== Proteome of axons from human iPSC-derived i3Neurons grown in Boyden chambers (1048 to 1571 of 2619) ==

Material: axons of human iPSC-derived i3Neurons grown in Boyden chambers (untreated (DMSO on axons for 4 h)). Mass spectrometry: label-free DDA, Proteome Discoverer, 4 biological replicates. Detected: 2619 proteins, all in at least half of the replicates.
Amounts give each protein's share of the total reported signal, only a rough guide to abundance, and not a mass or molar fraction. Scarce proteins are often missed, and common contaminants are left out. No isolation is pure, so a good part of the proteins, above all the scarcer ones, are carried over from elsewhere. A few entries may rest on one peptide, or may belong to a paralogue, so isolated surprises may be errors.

gene	accession	amount (ppm)	detected in
MTPN	P58546	60	4/4
NES	P48681	59	4/4
DCTN4	Q9UJW0	59	4/4
NUMA1	Q14980	59	4/4
UBQLN2	Q9UHD9	59	4/4
EXOC6B	Q9Y2D4	59	4/4
PPP3CB	P16298	59	4/4
GSTM3	P21266	59	4/4
MMUT	P22033	59	4/4
DNAJA1	P31689	59	4/4
CACNB3	P54284	58	4/4
CTPS2	Q9NRF8	58	4/4
NCS1	P62166	58	4/4
DHRS7	Q9Y394	58	4/4
MAP2K1	Q02750	58	4/4
OCIAD1	Q9NX40	58	4/4
NDUFV2	P19404	57	4/4
PPP3CC	P48454	57	4/4
ADGRG1	Q9Y653	57	4/4
INPP4A	Q96PE3	57	4/4
NONO	Q15233	57	4/4
DDOST	P39656	57	4/4
ITSN1	Q15811	57	4/4
TM7SF2	O76062	57	4/4
TRIM46	Q7Z4K8	57	4/4
SUCLG1	P53597	57	4/4
ACTR1B	P42025	57	4/4
HMOX2	P30519	57	4/4
TPPP	O94811	57	4/4
SDR39U1	Q9NRG7	57	4/4
SEPTIN8	Q92599	57	4/4
DDX6	P26196	57	4/4
PRAF2	O60831	57	4/4
RPS8	P62241	56	4/4
RACK1	P63244	56	4/4
EIF2A	Q9BY44	56	4/4
SCFD1	Q8WVM8	56	4/4
NCALD	P61601	56	4/4
SMAP1	Q8IYB5	56	4/4
KARS1	Q15046	56	4/4
DIAPH1	O60610	56	4/4
SEC63	Q9UGP8	56	4/4
TRIM3	O75382	56	4/4
MT-ND5	P03915	56	4/4
UBE3A	Q05086	56	4/4
PGM1	P36871	56	4/4
RANGAP1	P46060	55	4/4
ELMOD2	Q8IZ81	55	4/4
FERMT2	Q96AC1	55	4/4
ACADSB	P45954	54	4/4
PHYHIPL	Q96FC7	54	4/4
LAMTOR3	Q9UHA4	54	4/4
RRAGA	Q7L523	54	4/4
ASNS	P08243	54	4/4
ATP1B3	P54709	54	4/4
SYNCRIP	O60506	54	4/4
RDH11	Q8TC12	54	4/4
BAG6	P46379	54	4/4
EXOC1	Q9NV70	54	4/4
RHOB	P62745	54	4/4
COX7A2	P14406	54	4/4
HDHD2	Q9H0R4	54	4/4
EEF1E1	O43324	54	4/4
TNPO3	Q9Y5L0	54	4/4
CTBP1	Q13363	54	4/4
C2CD5	Q86YS7	53	4/4
RALB	P11234	53	4/4
CORO2B	Q9UQ03	53	4/4
COPS7B	Q9H9Q2	53	4/4
PLXNB2	O15031	53	4/4
MTX1	Q13505	53	4/4
PLCB1	Q9NQ66	53	4/4
MAPK10	P53779	53	4/4
KIFAP3	Q92845	53	4/4
TKFC	Q3LXA3	53	4/4
PTPN9	P43378	53	4/4
FAF1	Q9UNN5	53	4/4
PRKAA1	Q13131	53	4/4
PCK2	Q16822	53	4/4
BCR	P11274	53	4/4
FADS2	O95864	52	4/4
RAB3IP	Q96QF0	52	4/4
NAXE	Q8NCW5	52	4/4
PPP5C	P53041	52	4/4
ANXA7	P20073	52	4/4
CNN3	Q15417	52	4/4
TMEM43	Q9BTV4	52	4/4
PCSK1	P29120	52	4/4
HNRNPM	P52272	51	4/4
PSAT1	Q9Y617	51	4/4
RPL15	P61313	51	4/4
CADM4	Q8NFZ8	51	4/4
COX5B	P10606	51	4/4
CSTB	P04080	51	4/4
VPS16	Q9H269	51	4/4
CRKL	P46109	50	4/4
ECI1	P42126	50	4/4
RAB21	Q9UL25	50	4/4
GGCT	O75223	50	4/4
RPS18	P62269	49	4/4
OCIAD2	Q56VL3	49	4/4
EDC4	Q6P2E9	49	4/4
LLGL1	Q15334	49	4/4
ARL8A	Q96BM9	49	4/4
TMSB4X	P62328	49	4/4
MPDU1	O75352	49	4/4
HM13	Q8TCT9	49	4/4
COX6C	P09669	49	4/4
ACP2	P11117	49	4/4
DNM2	P50570	49	4/4
RAB1B	Q9H0U4	48	4/4
TPR	P12270	48	4/4
RPL11	P62913	48	4/4
CTSD	P07339	48	4/4
GNAZ	P19086	48	4/4
ARL3	P36405	48	4/4
SPTA1	P02549	48	4/4
SCAMP1	O15126	48	4/4
DIP2C	Q9Y2E4	48	4/4
NDUFA13	Q9P0J0	48	4/4
PARP1	P09874	47	4/4
PCYT2	Q99447	47	4/4
MCTS1	Q9ULC4	47	4/4
TCAF1	Q9Y4C2	47	4/4
RUNDC3A	Q59EK9	47	4/4
PTGES2	Q9H7Z7	47	4/4
ATP1B2	P14415	47	4/4
EIF3F	O00303	47	4/4
DYNLRB1	Q9NP97	47	4/4
KPNA4	O00629	47	4/4
MVD	P53602	47	4/4
CCAR2	Q8N163	47	4/4
PDXP	Q96GD0	46	4/4
SUMO4	Q6EEV6	46	4/4
MT-ATP6	P00846	46	4/4
RPS13	P62277	46	4/4
ERLIN2	O94905	46	4/4
FAF2	Q96CS3	46	4/4
ILVBL	A1L0T0	46	4/4
MTMR1	Q13613	46	4/4
COPG1	Q9Y678	46	4/4
MROH1	Q8NDA8	46	4/4
GTPBP1	O00178	46	4/4
CCDC88A	Q3V6T2	46	4/4
EIF3CL	B5ME19	46	4/4
SCYL2	Q6P3W7	46	4/4
GNS	P15586	46	4/4
TIPRL	O75663	45	4/4
VPS18	Q9P253	45	4/4
TFCP2	Q12800	45	4/4
RPL5	P46777	45	4/4
AIDA	Q96BJ3	45	4/4
HNRNPD	Q14103	45	4/4
STX6	O43752	45	4/4
IDI1	Q13907	45	4/4
MT-CO3	P00414	45	3/4
LYPLA1	O75608	45	4/4
IGLON5	A6NGN9	45	4/4
CTSC	P53634	44	4/4
PTGR1	Q14914	44	4/4
RRP12	Q5JTH9	44	4/4
TMEM97	Q5BJF2	44	4/4
PDE4D	Q08499	44	4/4
CAPNS1	P04632	44	4/4
ACTR3B	Q9P1U1	44	4/4
ABHD16A	O95870	44	4/4
ERO1A	Q96HE7	44	4/4
CORO2A	Q92828	44	4/4
RPL18A	Q02543	44	4/4
MSMO1	Q15800	44	4/4
DCXR	Q7Z4W1	44	4/4
SLC35A4	L0R6Q1	43	4/4
RANBP6	O60518	43	4/4
RRAS2	P62070	43	4/4
PAIP1	Q9H074	43	4/4
FIS1	Q9Y3D6	43	4/4
TBCE	Q15813	43	4/4
PTMS	P20962	43	4/4
NDUFB11	Q9NX14	43	4/4
ENAH	Q8N8S7	43	4/4
SNX6	Q9UNH7	43	4/4
LPCAT1	Q8NF37	43	4/4
TP53BP1	Q12888	43	4/4
RPL8	P62917	43	4/4
CSNK2A2	P19784	43	4/4
HTT	P42858	43	4/4
RPL23	P62829	42	4/4
ACSL3	O95573	42	4/4
NAA15	Q9BXJ9	42	4/4
TBCA	O75347	42	4/4
ZC2HC1A	Q96GY0	42	4/4
PRKCA	P17252	42	4/4
PPP2R5E	Q16537	42	4/4
NHLRC2	Q8NBF2	42	4/4
STRIP1	Q5VSL9	42	4/4
PSME1	Q06323	42	4/4
CIAPIN1	Q6FI81	41	4/4
CYFIP1	Q7L576	41	4/4
PNP	P00491	41	4/4
EIF3E	P60228	41	4/4
PICALM	Q13492	41	4/4
HNRNPL	P14866	41	4/4
LRP1	Q07954	41	4/4
ATAD1	Q8NBU5	41	4/4
DDX17	Q92841	41	4/4
ABLIM1	O14639	40	4/4
XPR1	Q9UBH6	40	4/4
SESTD1	Q86VW0	40	4/4
MAP4K4	O95819	40	4/4
DNAJC11	Q9NVH1	40	4/4
SRP72	O76094	39	4/4
MTX2	O75431	39	4/4
SNX2	O60749	39	4/4
RPL14	P50914	39	4/4
FAT4	Q6V0I7	39	4/4
WDR48	Q8TAF3	39	4/4
EIF5B	O60841	39	4/4
NF1	P21359	39	4/4
GYS1	P13807	39	4/4
GPC2	Q8N158	39	4/4
TJP1	Q07157	39	4/4
PSME2	Q9UL46	39	4/4
UBE2L3	P68036	39	4/4
RPL7A	P62424	39	4/4
ACOT13	Q9NPJ3	39	4/4
EIF3I	Q13347	39	4/4
NXN	Q6DKJ4	39	4/4
VAPB	O95292	39	4/4
DDX19A	Q9NUU7	38	4/4
CHMP4B	Q9H444	38	4/4
MTOR	P42345	38	4/4
IGF2BP2	Q9Y6M1	38	4/4
EIF6	P56537	38	4/4
REEP1	Q9H902	38	4/4
DYNC1I1	O14576	38	4/4
TNPO2	O14787	38	4/4
RASA1	P20936	38	4/4
NDUFAB1	O14561	38	4/4
EIF2S3	P41091	38	4/4
HBS1L	Q9Y450	38	4/4
TP53I3	Q53FA7	38	4/4
NDUFS5	O43920	38	4/4
HIP1R	O75146	38	4/4
CAPRIN1	Q14444	37	4/4
MAPK3	P27361	37	4/4
NANS	Q9NR45	37	4/4
CYRIA	Q9H0Q0	37	4/4
CASP3	P42574	37	4/4
IGF2BP3	O00425	37	4/4
GNG3	P63215	37	4/4
PPP1CC	P36873	37	4/4
PURA	Q00577	37	4/4
NUP214	P35658	37	4/4
CRK	P46108	37	4/4
APRT	P07741	36	4/4
PCCB	P05166	36	4/4
MAP2K2	P36507	36	4/4
TRIM28	Q13263	36	4/4
AP3M1	Q9Y2T2	36	4/4
LRRC59	Q96AG4	36	4/4
UBQLN1	Q9UMX0	36	4/4
UBA3	Q8TBC4	36	4/4
DMTN	Q08495	36	4/4
NAV1	Q8NEY1	36	4/4
SEC24A	O95486	36	4/4
UQCR10	Q9UDW1	36	4/4
CSNK1E	P49674	35	4/4
ALDH9A1	P49189	35	4/4
FKBP8	Q14318	35	4/4
SLC2A1	P11166	35	4/4
NAE1	Q13564	35	4/4
TBL3	Q12788	35	4/4
RBMX	P38159	35	4/4
RPL18	Q07020	35	4/4
EMC1	Q8N766	35	4/4
SCRIB	Q14160	35	4/4
DECR1	Q16698	35	4/4
ARCN1	P48444	35	4/4
DNAJC6	O75061	35	4/4
PPID	Q08752	35	4/4
UMPS	P11172	35	4/4
DNAJB1	P25685	35	4/4
RPS15A	P62244	35	4/4
NTRK2	Q16620	34	4/4
ALDH1A1	P00352	34	4/4
CRACD	Q6ZU35	34	4/4
LDLR	P01130	34	4/4
TUBB1	Q9H4B7	34	4/4
CA4	P22748	34	4/4
MT-ND2	P03891	34	4/4
STT3A	P46977	34	4/4
NOMO2	Q5JPE7	34	4/4
PTGES3	Q15185	34	4/4
AAMP	Q13685	34	4/4
MYG1	Q9HB07	34	4/4
TOMM22	Q9NS69	34	4/4
CARHSP1	Q9Y2V2	34	4/4
HIBCH	Q6NVY1	34	4/4
ACAD9	Q9H845	34	4/4
CRABP1	P29762	34	4/4
RAB3GAP1	Q15042	34	4/4
AGL	P35573	34	4/4
PGP	A6NDG6	33	4/4
PALS2	Q9NZW5	33	4/4
CACNA2D2	Q9NY47	33	4/4
IGF2R	P11717	33	4/4
NECAP1	Q8NC96	33	4/4
NPLOC4	Q8TAT6	33	4/4
ALDH16A1	Q8IZ83	33	4/4
KIF3A	Q9Y496	33	4/4
NDUFA8	P51970	33	4/4
UBE2K	P61086	33	4/4
CAMSAP3	Q9P1Y5	33	4/4
RAB39B	Q96DA2	33	4/4
CALU	O43852	33	4/4
RPS6	P62753	33	4/4
EIF4E	P06730	33	4/4
LIN7C	Q9NUP9	33	4/4
PTCD3	Q96EY7	33	4/4
USP47	Q96K76	32	4/4
CNRIP1	Q96F85	32	4/4
RHOT2	Q8IXI1	32	4/4
RABEP1	Q15276	32	4/4
AMPD2	Q01433	32	4/4
PITRM1	Q5JRX3	32	4/4
NRAS	P01111	32	4/4
CNTN5	O94779	32	4/4
ARVCF	O00192	32	4/4
OAT	P04181	32	4/4
HADH	Q16836	32	4/4
ABCE1	P61221	32	4/4
CLPTM1	O96005	32	4/4
PLEKHA5	Q9HAU0	32	4/4
PCYOX1L	Q8NBM8	32	4/4
ACO1	P21399	32	4/4
ACSL1	P33121	32	4/4
PPA2	Q9H2U2	32	4/4
SLC4A8	Q2Y0W8	32	4/4
LARS2	Q15031	31	4/4
PMPCB	O75439	31	4/4
NUP210	Q8TEM1	31	4/4
CTNNA1	P35221	31	4/4
ANP32A	P39687	31	4/4
IGSF21	Q96ID5	31	4/4
PGAP1	Q75T13	31	4/4
ERP44	Q9BS26	31	4/4
MAP2K4	P45985	31	4/4
PPP2R5B	Q15173	31	4/4
PFDN4	Q9NQP4	31	4/4
STX1A	Q16623	31	4/4
SERPINB1	P30740	31	4/4
NPTX1	Q15818	31	4/4
OPTN	Q96CV9	31	4/4
WASHC5	Q12768	31	4/4
HEBP2	Q9Y5Z4	31	4/4
JPT1	Q9UK76	30	4/4
EFR3B	Q9Y2G0	30	4/4
BCL2L13	Q9BXK5	30	4/4
RPS14	P62263	30	4/4
TOLLIP	Q9H0E2	30	4/4
ELOC	Q15369	30	4/4
RAC3	P60763	30	4/4
IQGAP1	P46940	30	4/4
AGPS	O00116	30	4/4
WDR37	Q9Y2I8	30	4/4
EPHX1	P07099	30	4/4
CD59	P13987	30	3/4
EMD	P50402	30	4/4
TAOK1	Q7L7X3	29	4/4
EIF2B1	Q14232	29	4/4
SPECC1L	Q69YQ0	29	4/4
PDXK	O00764	29	4/4
VPS4B	O75351	29	4/4
STAM	Q92783	29	4/4
SPCS2	Q15005	29	4/4
PSMD4	P55036	29	4/4
SLC7A1	P30825	29	4/4
RPL13A	P40429	29	4/4
MTMR9	Q96QG7	29	4/4
RTN4RL2	Q86UN3	29	4/4
SET	Q01105	29	4/4
AGAP1	Q9UPQ3	29	4/4
EIF4B	P23588	29	4/4
PLCD4	Q9BRC7	29	4/4
KYAT3	Q6YP21	29	4/4
EIF2S1	P05198	28	4/4
PACS1	Q6VY07	28	4/4
NDRG1	Q92597	28	4/4
MARCHF5	Q9NX47	28	4/4
TMEM14C	Q9P0S9	28	4/4
DAD1	P61803	28	4/4
RPL27	P61353	28	4/4
LIPA	P38571	28	4/4
NOLC1	Q14978	28	4/4
CAMSAP1	Q5T5Y3	28	4/4
GLG1	Q92896	28	4/4
RPL10A	P62906	28	4/4
TMED9	Q9BVK6	28	4/4
MT-ND1	P03886	28	4/4
NPC1	O15118	28	4/4
NEDD8	Q15843	28	4/4
DBI	P07108	28	4/4
AGTPBP1	Q9UPW5	28	4/4
PSMD5	Q16401	28	4/4
DNAJC7	Q99615	27	4/4
UCHL3	P15374	27	4/4
ELMO1	Q92556	27	4/4
TIGAR	Q9NQ88	27	4/4
PIP4P2	Q8N4L2	27	4/4
EIF2S2	P20042	27	4/4
TENM4	Q6N022	27	4/4
BLVRA	P53004	27	4/4
TPPP3	Q9BW30	27	4/4
IGFBPL1	Q8WX77	27	4/4
SRSF1	Q07955	27	4/4
WDR44	Q5JSH3	27	4/4
SNRNP70	P08621	27	4/4
KPNA2	P52292	27	4/4
RPL13	P26373	27	4/4
TFRC	P02786	27	4/4
SSB	P05455	27	4/4
ELOB	Q15370	27	4/4
EIF3M	Q7L2H7	27	4/4
STRA6	Q9BX79	27	4/4
SACS	Q9NZJ4	27	4/4
WDR82	Q6UXN9	27	4/4
GFM1	Q96RP9	27	4/4
SEC11A	P67812	26	4/4
AP3B1	O00203	26	4/4
SKIC3	Q6PGP7	26	4/4
SRGAP2	O75044	26	4/4
OCRL	Q01968	26	4/4
RPL35A	P18077	26	4/4
PGRMC2	O15173	26	4/4
NDUFB3	O43676	26	4/4
PPAT	Q06203	26	4/4
PAPSS1	O43252	26	4/4
RAB2B	Q8WUD1	26	4/4
NUP93	Q8N1F7	26	4/4
SCAMP3	O14828	26	4/4
PMVK	Q15126	26	4/4
ALDH6A1	Q02252	26	4/4
HNRNPR	O43390	26	4/4
PLXNB1	O43157	26	4/4
RNPEP	Q9H4A4	26	4/4
TRMT10C	Q7L0Y3	26	4/4
RAB3C	Q96E17	26	4/4
NEFH	P12036	26	4/4
ATP2B3	Q16720	26	4/4
TMX1	Q9H3N1	26	4/4
KPNA6	O60684	25	4/4
MFN2	O95140	25	4/4
KIF27	Q86VH2	25	4/4
WDFY3	Q8IZQ1	25	4/4
APEX1	P27695	25	4/4
PFDN2	Q9UHV9	25	4/4
MON2	Q7Z3U7	25	4/4
RTCA	O00442	25	4/4
RPL22	P35268	25	4/4
INPP5F	Q9Y2H2	25	4/4
ALDH1B1	P30837	25	4/4
ARFGEF1	Q9Y6D6	25	4/4
KBTBD11	O94819	25	4/4
GNL1	P36915	25	4/4
BRSK2	Q8IWQ3	25	4/4
ARMT1	Q9H993	25	4/4
NUP107	P57740	25	4/4
VCPIP1	Q96JH7	25	4/4
TSFM	P43897	25	4/4
MPP3	Q13368	25	4/4
LY6H	O94772	25	4/4
SACM1L	Q9NTJ5	25	4/4
APBA1	Q02410	25	4/4
BTBD17	A6NE02	25	4/4
SMYD3	Q9H7B4	24	4/4
FLAD1	Q8NFF5	24	4/4
APLP2	Q06481	24	4/4
ARRB1	P49407	24	4/4
GPR50	Q13585	24	4/4
RAB33A	Q14088	24	4/4
AK5	Q9Y6K8	24	4/4
NDUFA12	Q9UI09	24	4/4
PPFIA3	O75145	24	4/4
SYT11	Q9BT88	24	3/4
RPL26	P61254	24	4/4
ENOPH1	Q9UHY7	24	4/4
NIPSNAP2	O75323	24	4/4
TMED2	Q15363	24	4/4
ABR	Q12979	24	4/4
EIF4G1	Q04637	24	4/4
NBPF7P	P0C2Y1	24	4/4
ARHGAP17	Q68EM7	24	4/4
RP2	O75695	24	4/4
CHP1	Q99653	24	4/4
ATP5MK	Q96IX5	23	4/4
CAPN2	P17655	23	4/4
HSPA13	P48723	23	4/4
RUFY2	Q8WXA3	23	4/4
CFL2	Q9Y281	23	4/4
MPZL1	O95297	23	4/4
DOCK11	Q5JSL3	23	4/4
DERL1	Q9BUN8	23	4/4
TMEM126A	Q9H061	23	4/4
LMNB2	Q03252	23	4/4
CDH13	P55290	23	4/4
PNPT1	Q8TCS8	23	4/4
SLC1A4	P43007	23	4/4
DDX39B	Q13838	23	4/4
ZMPSTE24	O75844	23	4/4
SLC9A6	Q92581	23	4/4
FAHD1	Q6P587	23	4/4
GCDH	Q92947	23	4/4
AGPAT5	Q9NUQ2	23	4/4
GNPDA1	P46926	23	4/4
LRSAM1	Q6UWE0	23	4/4
CLIC4	Q9Y696	23	4/4
FIBP	O43427	22	4/4
DNAH8	Q96JB1	22	4/4
ASAH1	Q13510	22	4/4
CENPV	Q7Z7K6	22	4/4
HDLBP	Q00341	22	4/4
PITPNA	Q00169	22	4/4
SLC39A6	Q13433	22	4/4
TMX4	Q9H1E5	22	4/4